Oryza sativa Nuclear matrix constituent protein 1a (NMCP1A) [Q0DY81]

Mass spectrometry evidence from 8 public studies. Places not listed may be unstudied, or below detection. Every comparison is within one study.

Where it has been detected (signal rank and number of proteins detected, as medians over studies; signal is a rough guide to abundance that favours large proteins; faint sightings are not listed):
cultured cells  no. 250 of 1900 (1 study)
shoot  no. 410 of 4300 (1 study)
shoot (Oryza sativa with Rhizoctonia solani)  no. 490 of 4300 (1 study)
leaf  no. 990 of 4500 (6 studies, 210 to 2000)
seed  no. 1900 of 6000 (1 study)
leaf (Oryza sativa with Magnaporthe oryzae)  no. 1300 of 2300 (1 study)